## Endoribonuclease MazF (mazF) in Staphylococcus aureus [Q2FWI8]

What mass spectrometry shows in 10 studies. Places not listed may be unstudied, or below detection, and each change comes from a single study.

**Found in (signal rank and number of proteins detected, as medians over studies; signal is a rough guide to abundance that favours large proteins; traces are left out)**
  cultured cells; #940 of 1600 (9 studies, middle half 860 to 1100)

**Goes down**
  Staphylococcus aureus NCTC8325 cultures in Mueller-Hinton broth; stationary phase vs exponential phase: 3x (n=4)
  Staphylococcus aureus JE2 (MRSA) cultures grown on agar; growth on bovine serum vs growth on BHI: 2.2x (n=5)